Streptomyces coelicolor SCO2004 (Formate dehydrogenase)

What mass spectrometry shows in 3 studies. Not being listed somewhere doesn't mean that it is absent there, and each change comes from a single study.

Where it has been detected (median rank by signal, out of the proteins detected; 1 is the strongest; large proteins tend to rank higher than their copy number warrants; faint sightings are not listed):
• cultured cells: no. 800 of 1600 (2 studies, 690 to 920)

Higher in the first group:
• strain 2H1A vs wild type, in Streptomyces coelicolor colonies grown on SFM agar: 1.7-fold (n=3)
• strain 2H1I vs wild type, in Streptomyces coelicolor colonies grown on SFM agar: 3.8-fold (n=3)
• strain 8H1B vs wild type, in Streptomyces coelicolor colonies grown on SFM agar: 1.8-fold (n=3)
• strain 9H1A vs wild type, in Streptomyces coelicolor colonies grown on SFM agar: 4.8-fold (n=3)
• strain 9H1B vs wild type, in Streptomyces coelicolor colonies grown on SFM agar: 2.1-fold (n=3)
• atrA overexpression vs empty vector, both in scbA deletion strain, 27 h, in Streptomyces coelicolor A3(2) scbA deletion strains grown on solid 79NG medium: 2.1-fold (n=3)